Protein abundance in cultured human pancreatic stellate cells (rows 1–344 of 1033)

Pancreatic stellate cells are fibroblast-like cells of the pancreas. When activated, as in culture or in pancreatic cancer, they become myofibroblast-like, produce extracellular matrix and support tumour growth. Here they were grown alone and untreated, and whole-cell protein was digested with trypsin only.

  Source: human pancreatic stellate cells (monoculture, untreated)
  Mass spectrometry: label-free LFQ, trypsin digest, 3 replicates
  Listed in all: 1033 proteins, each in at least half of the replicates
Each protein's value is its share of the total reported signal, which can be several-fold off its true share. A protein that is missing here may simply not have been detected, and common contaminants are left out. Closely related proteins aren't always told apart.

| rank | symbol | description | amount (%) | found in |
| --- | --- | --- | --- | --- |
| 1 | ACTG1 | Actin, cytoplasmic 2 | 10 | 3/3 |
| 2 | ACTC1/ACTA1 | Actin, alpha cardiac muscle 1 | 2.5 | 3/3 |
| 3 | CALD1 | Caldesmon | 2.4 | 3/3 |
| 4 | GAPDH | Glyceraldehyde-3-phosphate dehydrogenase | 2.3 | 3/3 |
| 5 | PFN1 | Profilin-1 | 2.1 | 3/3 |
| 6 | PPIA | Peptidyl-prolyl cis-trans isomerase A | 1.7 | 3/3 |
| 7 | MT2A | Metallothionein-2 | 1.5 | 3/3 |
| 8 | MIF | Macrophage migration inhibitory factor | 1.2 | 3/3 |
| 9 | CFL1 | Cofilin-1 | 1.1 | 3/3 |
| 10 | ALDOA | Fructose-bisphosphate aldolase A | 1.1 | 3/3 |
| 11 | CALU | Calumenin | 0.98 | 3/3 |
| 12 | CSRP1 | Cysteine and glycine-rich protein 1 | 0.93 | 3/3 |
| 13 | ENO1 | Alpha-enolase | 0.91 | 3/3 |
| 14 | TPM4 | Tropomyosin alpha-4 chain | 0.89 | 3/3 |
| 15 | LGALS1 | Galectin-1 | 0.88 | 3/3 |
| 16 | EEF1A1/EEF1A1P5 | Elongation factor 1-alpha 1 | 0.87 | 3/3 |
| 17 | PKM | Pyruvate kinase PKM | 0.85 | 3/3 |
| 18 | TPI1 | Triosephosphate isomerase | 0.84 | 3/3 |
| 19 | FLNA | Filamin-A | 0.8 | 3/3 |
| 20 | EIF5A/EIF5A2/EIF5AL1 | Eukaryotic translation initiation factor 5A-1 | 0.74 | 3/3 |
| 21 | UCHL1 | Ubiquitin carboxyl-terminal hydrolase isozyme L1 | 0.7 | 3/3 |
| 22 | ANXA2/ANXA2P2 | Annexin A2 | 0.69 | 3/3 |
| 23 | PPIB | Peptidyl-prolyl cis-trans isomerase B | 0.67 | 3/3 |
| 24 | TPM1 | Tropomyosin alpha-1 chain | 0.65 | 3/3 |
| 25 | SH3BGRL3 | SH3 domain-binding glutamic acid-rich-like protein 3 | 0.64 | 3/3 |
| 26 | HSPB1 | Heat shock protein beta-1 | 0.63 | 3/3 |
| 27 | S100A11 | Protein S100-A11 | 0.63 | 3/3 |
| 28 | CALR | Calreticulin | 0.63 | 3/3 |
| 29 | FLNC | Filamin-C | 0.57 | 3/3 |
| 30 | PDIA3 | Protein disulfide-isomerase A3 | 0.55 | 3/3 |
| 31 | PRDX1 | Peroxiredoxin-1 | 0.53 | 3/3 |
| 32 | PGK1 | Phosphoglycerate kinase 1 | 0.52 | 3/3 |
| 33 | P4HB | Protein disulfide-isomerase | 0.51 | 3/3 |
| 34 | YWHAZ | 14-3-3 protein zeta/delta | 0.51 | 3/3 |
| 35 | HSPA8 | Heat shock cognate 71 kDa protein | 0.49 | 3/3 |
| 36 | TAGLN2 | Transgelin-2 | 0.47 | 3/3 |
| 37 | TMSB10 | Thymosin beta-10 | 0.46 | 3/3 |
| 38 | ALDOC | Fructose-bisphosphate aldolase C | 0.46 | 3/3 |
| 39 | LASP1 | LIM and SH3 domain protein 1 | 0.45 | 3/3 |
| 40 | EEF1B2 | Elongation factor 1-beta | 0.44 | 3/3 |
| 41 | PGAM1 | Phosphoglycerate mutase 1 | 0.43 | 3/3 |
| 42 | HSPA5 | Endoplasmic reticulum chaperone BiP | 0.43 | 3/3 |
| 43 | MYL6 | Myosin light polypeptide 6 | 0.43 | 3/3 |
| 44 | SARS1 | Serine--tRNA ligase, cytoplasmic | 0.42 | 3/3 |
| 45 | MYDGF | Myeloid-derived growth factor | 0.42 | 3/3 |
| 46 | MYH9 | Myosin-9 | 0.4 | 3/3 |
| 47 | ANXA1 | Annexin A1 | 0.4 | 3/3 |
| 48 | TAGLN | Transgelin | 0.38 | 3/3 |
| 49 | MSN | Moesin | 0.38 | 3/3 |
| 50 | HNRNPA2B1 | Heterogeneous nuclear ribonucleoproteins A2/B1 | 0.38 | 3/3 |
| 51 | MAP1A | Microtubule-associated protein 1A | 0.37 | 3/3 |
| 52 | VIM | Vimentin | 0.37 | 3/3 |
| 53 | SFN | 14-3-3 protein sigma | 0.34 | 3/3 |
| 54 | NPM1 | Nucleophosmin | 0.34 | 3/3 |
| 55 | HNRNPA1/HNRNPA1L2/HNRNPA1L3 | Heterogeneous nuclear ribonucleoprotein A1 | 0.34 | 3/3 |
| 56 | RAN | GTP-binding nuclear protein Ran | 0.33 | 3/3 |
| 57 | HMGN2 | Non-histone chromosomal protein HMG-17 | 0.33 | 3/3 |
| 58 | YWHAG | 14-3-3 protein gamma | 0.33 | 3/3 |
| 59 | AHNAK | Neuroblast differentiation-associated protein AHNAK | 0.33 | 3/3 |
| 60 | CLIC4 | Chloride intracellular channel protein 4 | 0.3 | 3/3 |
| 61 | WDR1 | WD repeat-containing protein 1 | 0.29 | 3/3 |
| 62 | TPM3 | Tropomyosin alpha-3 chain | 0.29 | 3/3 |
| 63 | CTSB | Cathepsin B | 0.29 | 3/3 |
| 64 | RPS18 | Small ribosomal subunit protein uS13 | 0.29 | 3/3 |
| 65 | HSP90B1 | Endoplasmin | 0.29 | 3/3 |
| 66 | CORO1C | Coronin-1C | 0.29 | 3/3 |
| 67 | ZYX | Zyxin | 0.28 | 3/3 |
| 68 | CAP1 | Adenylyl cyclase-associated protein 1 | 0.28 | 3/3 |
| 69 | HNRNPD | Heterogeneous nuclear ribonucleoprotein D0 | 0.27 | 3/3 |
| 70 | ACTN4 | Alpha-actinin-4 | 0.26 | 3/3 |
| 71 | PLS3 | Plastin-3 | 0.26 | 3/3 |
| 72 | MDH2 | Malate dehydrogenase, mitochondrial | 0.26 | 3/3 |
| 73 | COL1A1 | Collagen alpha-1(I) chain | 0.26 | 3/3 |
| 74 | RCN1 | Reticulocalbin-1 | 0.26 | 3/3 |
| 75 | TXN | Thioredoxin | 0.26 | 3/3 |
| 76 | DSTN | Destrin | 0.25 | 3/3 |
| 77 | CTTN | Src substrate cortactin | 0.25 | 3/3 |
| 78 | PARK7 | Parkinson disease protein 7 | 0.25 | 3/3 |
| 79 | HSPA6/HSPA7 | Heat shock 70 kDa protein 6 | 0.24 | 3/3 |
| 80 | TMSB4X | Thymosin beta-4 | 0.24 | 3/3 |
| 81 | MAP4 | Microtubule-associated protein 4 | 0.24 | 3/3 |
| 82 | TXNDC5 | Thioredoxin domain-containing protein 5 | 0.24 | 3/3 |
| 83 | FKBP1A | Peptidyl-prolyl cis-trans isomerase FKBP1A | 0.24 | 3/3 |
| 84 | FHL2 | Four and a half LIM domains protein 2 | 0.24 | 3/3 |
| 85 | MYH10 | Myosin-10 | 0.23 | 3/3 |
| 86 | PEBP1 | Phosphatidylethanolamine-binding protein 1 | 0.23 | 3/3 |
| 87 | GSTP1 | Glutathione S-transferase P | 0.22 | 3/3 |
| 88 | SOD1 | Superoxide dismutase [Cu-Zn] | 0.22 | 3/3 |
| 89 | EEF2 | Elongation factor 2 | 0.21 | 3/3 |
| 90 | EEF1D | Elongation factor 1-delta | 0.21 | 3/3 |
| 91 | H2BC4 | Histone H2B type 1-C/E/F/G/I | 0.2 | 3/3 |
| 92 | S100A6 | Protein S100-A6 | 0.2 | 3/3 |
| 93 | SERPINH1 | Serpin H1 | 0.2 | 3/3 |
| 94 | RPS19 | Small ribosomal subunit protein eS19 | 0.2 | 3/3 |
| 95 | TPM2 | Tropomyosin beta chain | 0.2 | 3/3 |
| 96 | ARPC1B | Actin-related protein 2/3 complex subunit 1B | 0.19 | 3/3 |
| 97 | HMGB1 | High mobility group protein B1 | 0.19 | 3/3 |
| 98 | PDIA4 | Protein disulfide-isomerase A4 | 0.19 | 3/3 |
| 99 | HINT1 | Adenosine 5'-monophosphoramidase HINT1 | 0.19 | 3/3 |
| 100 | HSPB6 | Heat shock protein beta-6 | 0.19 | 3/3 |
| 101 | RPS8 | Small ribosomal subunit protein eS8 | 0.19 | 3/3 |
| 102 | DPYSL2 | Dihydropyrimidinase-related protein 2 | 0.19 | 3/3 |
| 103 | RPS12 | Small ribosomal subunit protein eS12 | 0.18 | 3/3 |
| 104 | LDHA | L-lactate dehydrogenase A chain | 0.18 | 3/3 |
| 105 | SUMO2/SUMO3 | Small ubiquitin-related modifier 2 | 0.18 | 3/3 |
| 106 | NME2/NME2P1 | Nucleoside diphosphate kinase B | 0.18 | 3/3 |
| 107 | HMGA1 | High mobility group protein HMG-I/HMG-Y | 0.18 | 3/3 |
| 108 | PRKCSH | Glucosidase 2 subunit beta | 0.18 | 3/3 |
| 109 | FSCN1 | Fascin | 0.17 | 3/3 |
| 110 | PTMS | Parathymosin | 0.17 | 3/3 |
| 111 | HMGB2 | High mobility group protein B2 | 0.17 | 3/3 |
| 112 | TKT | Transketolase | 0.17 | 3/3 |
| 113 | CLIC1 | Chloride intracellular channel protein 1 | 0.17 | 3/3 |
| 114 | YWHAQ | 14-3-3 protein theta | 0.16 | 3/3 |
| 115 | PDLIM1 | PDZ and LIM domain protein 1 | 0.16 | 3/3 |
| 116 | STMN1 | Stathmin | 0.16 | 3/3 |
| 117 | SEPTIN11 | Septin-11 | 0.16 | 3/3 |
| 118 | SEPTIN7 | Septin-7 | 0.16 | 3/3 |
| 119 | DSP | Desmoplakin | 0.15 | 2/3 |
| 120 | VCL | Vinculin | 0.15 | 3/3 |
| 121 | SND1 | Staphylococcal nuclease domain-containing protein 1 | 0.15 | 3/3 |
| 122 | COL1A2 | Collagen alpha-2(I) chain | 0.15 | 3/3 |
| 123 | CAVIN1 | Caveolae-associated protein 1 | 0.15 | 3/3 |
| 124 | CSRP2 | Cysteine and glycine-rich protein 2 | 0.15 | 3/3 |
| 125 | BAHCC1 | BAH and coiled-coil domain-containing protein 1 | 0.15 | 2/3 |
| 126 | GSN | Gelsolin | 0.15 | 3/3 |
| 127 | RPL13 | Large ribosomal subunit protein eL13 | 0.15 | 3/3 |
| 128 | PRDX5 | Peroxiredoxin-5, mitochondrial | 0.15 | 3/3 |
| 129 | HSPE1 | 10 kDa heat shock protein, mitochondrial | 0.15 | 3/3 |
| 130 | RRBP1 | Ribosome-binding protein 1 | 0.15 | 3/3 |
| 131 | RPL19 | Large ribosomal subunit protein eL19 | 0.14 | 3/3 |
| 132 | CAPZA1 | F-actin-capping protein subunit alpha-1 | 0.14 | 3/3 |
| 133 | S100A4 | Protein S100-A4 | 0.14 | 3/3 |
| 134 | VCP | Transitional endoplasmic reticulum ATPase | 0.13 | 3/3 |
| 135 | HSPA9 | Stress-70 protein, mitochondrial | 0.13 | 3/3 |
| 136 | H2AC6/H2AC25/H2AC4 | Histone H2A type 1-C | 0.13 | 3/3 |
| 137 | RPS3A | Small ribosomal subunit protein eS1 | 0.13 | 3/3 |
| 138 | TBCA | Tubulin-specific chaperone A | 0.13 | 3/3 |
| 139 | RPS21 | Small ribosomal subunit protein eS21 | 0.13 | 3/3 |
| 140 | CNN1 | Calponin-1 | 0.13 | 3/3 |
| 141 | ARPC5 | Actin-related protein 2/3 complex subunit 5 | 0.13 | 3/3 |
| 142 | DBN1 | Drebrin | 0.13 | 3/3 |
| 143 | ARHGDIA | Rho GDP-dissociation inhibitor 1 | 0.13 | 3/3 |
| 144 | GLRX | Glutaredoxin-1 | 0.13 | 3/3 |
| 145 | THBS1 | Thrombospondin-1 | 0.13 | 3/3 |
| 146 | RPL4 | Large ribosomal subunit protein uL4 | 0.13 | 3/3 |
| 147 | PRDX6 | Peroxiredoxin-6 | 0.13 | 3/3 |
| 148 | CNN2 | Calponin-2 | 0.12 | 3/3 |
| 149 | RPL35 | Large ribosomal subunit protein uL29 | 0.12 | 3/3 |
| 150 | CD59 | CD59 glycoprotein | 0.12 | 3/3 |
| 151 | RPS23 | Small ribosomal subunit protein uS12 | 0.12 | 3/3 |
| 152 | COTL1 | Coactosin-like protein | 0.12 | 3/3 |
| 153 | ACTA2/ACTG2 | Actin, aortic smooth muscle | 0.12 | 3/3 |
| 154 | H4C1 | Histone H4 | 0.12 | 3/3 |
| 155 | RPL30 | Large ribosomal subunit protein eL30 | 0.12 | 3/3 |
| 156 | HNRNPA3 | Heterogeneous nuclear ribonucleoprotein A3 | 0.12 | 3/3 |
| 157 | CNN3 | Calponin-3 | 0.12 | 3/3 |
| 158 | TALDO1 | Transaldolase | 0.12 | 3/3 |
| 159 | SEPTIN2 | Septin-2 | 0.12 | 3/3 |
| 160 | TPD52L2 | Tumor protein D54 | 0.12 | 3/3 |
| 161 | TUBB4B | Tubulin beta-4B chain | 0.12 | 3/3 |
| 162 | EIF4H | Eukaryotic translation initiation factor 4H | 0.12 | 3/3 |
| 163 | H1-2 | Histone H1.2 | 0.12 | 3/3 |
| 164 | NQO1 | NAD(P)H dehydrogenase [quinone] 1 | 0.12 | 3/3 |
| 165 | SCRN1 | Secernin-1 | 0.12 | 3/3 |
| 166 | RPL22 | Large ribosomal subunit protein eL22 | 0.11 | 3/3 |
| 167 | YWHAB | 14-3-3 protein beta/alpha | 0.11 | 3/3 |
| 168 | RPL7A | Large ribosomal subunit protein eL8 | 0.11 | 3/3 |
| 169 | ACTN1 | Alpha-actinin-1 | 0.11 | 3/3 |
| 170 | H3C1/H3C15/H3-4/… | Histone H3.1 | 0.11 | 3/3 |
| 171 | RPL29 | Large ribosomal subunit protein eL29 | 0.11 | 3/3 |
| 172 | RPS26/RPS26P11 | Small ribosomal subunit protein eS26 | 0.11 | 3/3 |
| 173 | MAP1B | Microtubule-associated protein 1B | 0.11 | 3/3 |
| 174 | MYL12A/MYL12B | Myosin regulatory light chain 12A | 0.11 | 3/3 |
| 175 | LIMA1 | LIM domain and actin-binding protein 1 | 0.11 | 3/3 |
| 176 | GDI2 | Rab GDP dissociation inhibitor beta | 0.11 | 3/3 |
| 177 | RPL36 | Large ribosomal subunit protein eL36 | 0.11 | 3/3 |
| 178 | PEA15 | Astrocytic phosphoprotein PEA-15 | 0.11 | 3/3 |
| 179 | RPS6 | Small ribosomal subunit protein eS6 | 0.11 | 3/3 |
| 180 | RPL8 | Large ribosomal subunit protein uL2 | 0.11 | 3/3 |
| 181 | FLNB | Filamin-B | 0.11 | 3/3 |
| 182 | DBNL | Drebrin-like protein | 0.1 | 3/3 |
| 183 | TLN1 | Talin-1 | 0.1 | 3/3 |
| 184 | RPS27A | Ubiquitin-ribosomal protein eS31 fusion protein | 0.1 | 3/3 |
| 185 | YWHAE | 14-3-3 protein epsilon | 0.1 | 3/3 |
| 186 | S100A13 | Protein S100-A13 | 0.1 | 3/3 |
| 187 | RPL24 | Large ribosomal subunit protein eL24 | 0.1 | 3/3 |
| 188 | YWHAH | 14-3-3 protein eta | 0.099 | 3/3 |
| 189 | PFN2 | Profilin-2 | 0.099 | 3/3 |
| 190 | PTGES3 | Prostaglandin E synthase 3 | 0.099 | 3/3 |
| 191 | PDLIM7 | PDZ and LIM domain protein 7 | 0.099 | 3/3 |
| 192 | ANXA5 | Annexin A5 | 0.098 | 3/3 |
| 193 | HSPD1 | 60 kDa heat shock protein, mitochondrial | 0.097 | 3/3 |
| 194 | CORO1B | Coronin-1B | 0.097 | 3/3 |
| 195 | RPL34 | Large ribosomal subunit protein eL34 | 0.096 | 3/3 |
| 196 | RPS29 | Small ribosomal subunit protein uS14 | 0.096 | 3/3 |
| 197 | PHPT1 | 14 kDa phosphohistidine phosphatase | 0.095 | 3/3 |
| 198 | PALLD | Palladin | 0.094 | 3/3 |
| 199 | SBDS | Ribosome maturation protein SBDS | 0.093 | 3/3 |
| 200 | HSPA1B/HSPA1A | Heat shock 70 kDa protein 1B | 0.093 | 3/3 |
| 201 | ADH5 | Alcohol dehydrogenase class-3 | 0.092 | 3/3 |
| 202 | UACA | Uveal autoantigen with coiled-coil domains and ankyrin repeats | 0.092 | 3/3 |
| 203 | RPS25 | Small ribosomal subunit protein eS25 | 0.092 | 3/3 |
| 204 | RPL37A | Large ribosomal subunit protein eL43 | 0.092 | 3/3 |
| 205 | TXNDC17 | Thioredoxin domain-containing protein 17 | 0.09 | 3/3 |
| 206 | NCL | Nucleolin | 0.09 | 3/3 |
| 207 | RPL21 | Large ribosomal subunit protein eL21 | 0.09 | 3/3 |
| 208 | ANXA6 | Annexin A6 | 0.089 | 3/3 |
| 209 | RPS11 | Small ribosomal subunit protein uS17 | 0.089 | 3/3 |
| 210 | PDLIM5 | PDZ and LIM domain protein 5 | 0.088 | 3/3 |
| 211 | MDH1 | Malate dehydrogenase, cytoplasmic | 0.087 | 3/3 |
| 212 | HSP90AB1 | Heat shock protein HSP 90-beta | 0.086 | 3/3 |
| 213 | RPL11 | Large ribosomal subunit protein uL5 | 0.086 | 3/3 |
| 214 | NAP1L1 | Nucleosome assembly protein 1-like 1 | 0.086 | 3/3 |
| 215 | MANF | Mesencephalic astrocyte-derived neurotrophic factor | 0.085 | 3/3 |
| 216 | TUBB | Tubulin beta chain | 0.085 | 3/3 |
| 217 | SERBP1 | SERPINE1 mRNA-binding protein 1 | 0.085 | 3/3 |
| 218 | TUBA1B/TUBA4A | Tubulin alpha-1B chain | 0.084 | 3/3 |
| 219 | FKBP9 | Peptidyl-prolyl cis-trans isomerase FKBP9 | 0.083 | 3/3 |
| 220 | RPL17 | Large ribosomal subunit protein uL22 | 0.083 | 3/3 |
| 221 | H1-5 | Histone H1.5 | 0.082 | 3/3 |
| 222 | SEPTIN9 | Septin-9 | 0.082 | 3/3 |
| 223 | RPL32 | Large ribosomal subunit protein eL32 | 0.082 | 3/3 |
| 224 | RPL39P5/RPL39 | Putative ribosomal protein eL39-like 5 | 0.082 | 3/3 |
| 225 | UBE2L3/UBE2L5 | Ubiquitin-conjugating enzyme E2 L3 | 0.08 | 3/3 |
| 226 | ESD | S-formylglutathione hydrolase | 0.08 | 3/3 |
| 227 | EEF1G | Elongation factor 1-gamma | 0.08 | 3/3 |
| 228 | P4HA1 | Prolyl 4-hydroxylase subunit alpha-1 | 0.079 | 3/3 |
| 229 | ACTR3 | Actin-related protein 3 | 0.079 | 3/3 |
| 230 | RPS20 | Small ribosomal subunit protein uS10 | 0.078 | 3/3 |
| 231 | MTPN | Myotrophin | 0.078 | 3/3 |
| 232 | CFL2 | Cofilin-2 | 0.078 | 3/3 |
| 233 | RPL27A | Large ribosomal subunit protein uL15 | 0.078 | 3/3 |
| 234 | GDI1 | Rab GDP dissociation inhibitor alpha | 0.078 | 3/3 |
| 235 | SCP2 | Sterol carrier protein 2 | 0.077 | 3/3 |
| 236 | STIP1 | Stress-induced-phosphoprotein 1 | 0.077 | 3/3 |
| 237 | RPL26 | Large ribosomal subunit protein uL24 | 0.076 | 3/3 |
| 238 | SSBP1 | Single-stranded DNA-binding protein, mitochondrial | 0.076 | 3/3 |
| 239 | PSMA5 | Proteasome subunit alpha type-5 | 0.076 | 3/3 |
| 240 | RCN3 | Reticulocalbin-3 | 0.075 | 3/3 |
| 241 | MVP | Major vault protein | 0.075 | 3/3 |
| 242 | ATOX1 | Copper transport protein ATOX1 | 0.075 | 3/3 |
| 243 | IGFBP7 | Insulin-like growth factor-binding protein 7 | 0.075 | 3/3 |
| 244 | RPL38 | Large ribosomal subunit protein eL38 | 0.074 | 3/3 |
| 245 | RPL5 | Large ribosomal subunit protein uL18 | 0.074 | 3/3 |
| 246 | ACTR2 | Actin-related protein 2 | 0.074 | 3/3 |
| 247 | PDIA6 | Protein disulfide-isomerase A6 | 0.074 | 3/3 |
| 248 | LPP | Lipoma-preferred partner | 0.073 | 3/3 |
| 249 | CNBP | CCHC-type zinc finger nucleic acid binding protein | 0.073 | 3/3 |
| 250 | CYCS | Cytochrome c | 0.072 | 3/3 |
| 251 | RPS17 | Small ribosomal subunit protein eS17 | 0.072 | 3/3 |
| 252 | NUTF2 | Nuclear transport factor 2 | 0.071 | 3/3 |
| 253 | TXNRD1 | Thioredoxin reductase 1, cytoplasmic | 0.07 | 3/3 |
| 254 | RPL31 | Large ribosomal subunit protein eL31 | 0.07 | 3/3 |
| 255 | RPL35A | Large ribosomal subunit protein eL33 | 0.07 | 3/3 |
| 256 | MT1E/MT1L | Metallothionein-1E | 0.069 | 3/3 |
| 257 | FBLIM1 | Filamin-binding LIM protein 1 | 0.069 | 3/3 |
| 258 | PAPSS2 | Bifunctional 3'-phosphoadenosine 5'-phosphosulfate synthase 2 | 0.069 | 3/3 |
| 259 | CCN2 | CCN family member 2 | 0.069 | 3/3 |
| 260 | JPT1 | Jupiter microtubule associated homolog 1 | 0.069 | 3/3 |
| 261 | TXNDC12 | Thioredoxin domain-containing protein 12 | 0.068 | 3/3 |
| 262 | RPL12 | Large ribosomal subunit protein uL11 | 0.068 | 3/3 |
| 263 | ST13/ST13P5/ST13P4 | Hsc70-interacting protein | 0.068 | 3/3 |
| 264 | HSPA4 | Heat shock 70 kDa protein 4 | 0.068 | 3/3 |
| 265 | LDHB | L-lactate dehydrogenase B chain | 0.068 | 3/3 |
| 266 | ANXA11 | Annexin A11 | 0.068 | 3/3 |
| 267 | GARS1 | Glycine--tRNA ligase | 0.067 | 3/3 |
| 268 | RPS15 | Small ribosomal subunit protein uS19 | 0.067 | 3/3 |
| 269 | ACLY | ATP-citrate synthase | 0.067 | 3/3 |
| 270 | RPLP1 | Large ribosomal subunit protein P1 | 0.066 | 3/3 |
| 271 | C1orf198 | Uncharacterized protein C1orf198 | 0.066 | 3/3 |
| 272 | ETFA | Electron transfer flavoprotein subunit alpha, mitochondrial | 0.066 | 3/3 |
| 273 | TUFM | Elongation factor Tu, mitochondrial | 0.066 | 3/3 |
| 274 | RPL14 | Large ribosomal subunit protein eL14 | 0.066 | 3/3 |
| 275 | REXO2 | Oligoribonuclease, mitochondrial | 0.065 | 3/3 |
| 276 | PSMB7 | Proteasome subunit beta type-7 | 0.065 | 3/3 |
| 277 | ARPC3 | Actin-related protein 2/3 complex subunit 3 | 0.064 | 3/3 |
| 278 | RPL28 | Large ribosomal subunit protein eL28 | 0.064 | 3/3 |
| 279 | LMNA | Prelamin-A/C | 0.063 | 3/3 |
| 280 | CDC42 | Cell division control protein 42 homolog | 0.063 | 3/3 |
| 281 | SUB1 | Activated RNA polymerase II transcriptional coactivator p15 | 0.063 | 3/3 |
| 282 | PSMA1 | Proteasome subunit alpha type-1 | 0.063 | 3/3 |
| 283 | TAX1BP3 | Tax1-binding protein 3 | 0.063 | 3/3 |
| 284 | RPS7 | Small ribosomal subunit protein eS7 | 0.063 | 3/3 |
| 285 | RPL3 | Large ribosomal subunit protein uL3 | 0.062 | 3/3 |
| 286 | CAPZB | F-actin-capping protein subunit beta | 0.062 | 3/3 |
| 287 | BLVRB | Flavin reductase (NADPH) | 0.062 | 3/3 |
| 288 | FUS | RNA-binding protein FUS | 0.062 | 3/3 |
| 289 | PSAP | Prosaposin | 0.06 | 3/3 |
| 290 | EIF1AX/EIF1AY | Eukaryotic translation initiation factor 1A, X-chromosomal | 0.06 | 3/3 |
| 291 | CDV3 | Protein CDV3 homolog | 0.06 | 3/3 |
| 292 | SET/SETSIP | Protein SET | 0.059 | 3/3 |
| 293 | CTSZ | Cathepsin Z | 0.059 | 3/3 |
| 294 | NACA | Nascent polypeptide-associated complex subunit alpha, muscle-specific form | 0.059 | 3/3 |
| 295 | TPT1 | Translationally-controlled tumor protein | 0.058 | 3/3 |
| 296 | RNH1 | Ribonuclease inhibitor | 0.058 | 3/3 |
| 297 | DLD | Dihydrolipoyl dehydrogenase, mitochondrial | 0.057 | 3/3 |
| 298 | NEXN | Nexilin | 0.057 | 3/3 |
| 299 | PSMA6 | Proteasome subunit alpha type-6 | 0.057 | 3/3 |
| 300 | VAT1 | Synaptic vesicle membrane protein VAT-1 homolog | 0.057 | 3/3 |
| 301 | RPS28 | Small ribosomal subunit protein eS28 | 0.056 | 3/3 |
| 302 | MARCKS | Myristoylated alanine-rich C-kinase substrate | 0.056 | 3/3 |
| 303 | APEX1 | DNA repair nuclease/redox regulator APEX1 | 0.056 | 3/3 |
| 304 | S100A16 | Protein S100-A16 | 0.056 | 3/3 |
| 305 | P4HA2 | Prolyl 4-hydroxylase subunit alpha-2 | 0.055 | 3/3 |
| 306 | RPL18A | Large ribosomal subunit protein eL20 | 0.055 | 3/3 |
| 307 | LUZP1 | Leucine zipper protein 1 | 0.055 | 3/3 |
| 308 | FHL1 | Four and a half LIM domains protein 1 | 0.055 | 3/3 |
| 309 | FTH1 | Ferritin heavy chain | 0.055 | 3/3 |
| 310 | GPI | Glucose-6-phosphate isomerase | 0.055 | 3/3 |
| 311 | RPL36AL | Ribosomal protein eL42-like | 0.055 | 3/3 |
| 312 | RPS24 | Small ribosomal subunit protein eS24 | 0.054 | 3/3 |
| 313 | FKBP3 | Peptidyl-prolyl cis-trans isomerase FKBP3 | 0.054 | 3/3 |
| 314 | LMO7 | LIM domain only protein 7 | 0.053 | 3/3 |
| 315 | RPLP2 | Large ribosomal subunit protein P2 | 0.053 | 3/3 |
| 316 | ENSA | Alpha-endosulfine | 0.053 | 3/3 |
| 317 | GLO1 | Lactoylglutathione lyase | 0.053 | 3/3 |
| 318 | RPS13 | Small ribosomal subunit protein uS15 | 0.053 | 3/3 |
| 319 | RHOA | Transforming protein RhoA | 0.053 | 3/3 |
| 320 | HNRNPL | Heterogeneous nuclear ribonucleoprotein L | 0.053 | 3/3 |
| 321 | PDAP1 | 28 kDa heat- and acid-stable phosphoprotein | 0.052 | 3/3 |
| 322 | PRDX2 | Peroxiredoxin-2 | 0.052 | 3/3 |
| 323 | RPL23 | Large ribosomal subunit protein uL14 | 0.052 | 3/3 |
| 324 | PTMA | Prothymosin alpha | 0.052 | 3/3 |
| 325 | FKBP4 | Peptidyl-prolyl cis-trans isomerase FKBP4 | 0.052 | 3/3 |
| 326 | HSP90AA1 | Heat shock protein HSP 90-alpha | 0.052 | 3/3 |
| 327 | CRYAB | Alpha-crystallin B chain | 0.051 | 3/3 |
| 328 | RPL27 | Large ribosomal subunit protein eL27 | 0.051 | 3/3 |
| 329 | MYL9 | Myosin regulatory light polypeptide 9 | 0.051 | 3/3 |
| 330 | FAU | Ubiquitin-like FUBI-ribosomal protein eS30 fusion protein | 0.051 | 3/3 |
| 331 | MAPRE1 | Microtubule-associated protein RP/EB family member 1 | 0.051 | 3/3 |
| 332 | UBL5 | Ubiquitin-like protein 5 | 0.051 | 3/3 |
| 333 | ELOB | Elongin-B | 0.051 | 3/3 |
| 334 | AK1 | Adenylate kinase isoenzyme 1 | 0.051 | 3/3 |
| 335 | NANS | N-acetylneuraminate-9-phosphate synthase | 0.05 | 3/3 |
| 336 | EHD2 | EH domain-containing protein 2 | 0.05 | 3/3 |
| 337 | DYNLL1 | Dynein light chain 1, cytoplasmic | 0.05 | 3/3 |
| 338 | CNPY2 | Protein canopy homolog 2 | 0.05 | 3/3 |
| 339 | PA2G4 | Proliferation-associated protein 2G4 | 0.05 | 3/3 |
| 340 | CIRBP | Cold-inducible RNA-binding protein | 0.05 | 3/3 |
| 341 | CUTA | Protein CutA | 0.05 | 3/3 |
| 342 | PLIN3 | Perilipin-3 | 0.05 | 3/3 |
| 343 | CLTB | Clathrin light chain B | 0.05 | 3/3 |
| 344 | ACAT1 | Acetyl-CoA acetyltransferase, mitochondrial | 0.05 | 3/3 |

Actin-binding and contractile proteins such as caldesmon, tropomyosins, transgelin, filamins and CSRP1 rank high, in line with an activated, contractile stellate phenotype. ER folding proteins such as calumenin, PPIB, calreticulin and P4HB are also prominent, consistent with active secretion of matrix. Fewer proteins were quantified in these cells than in the cancer cells.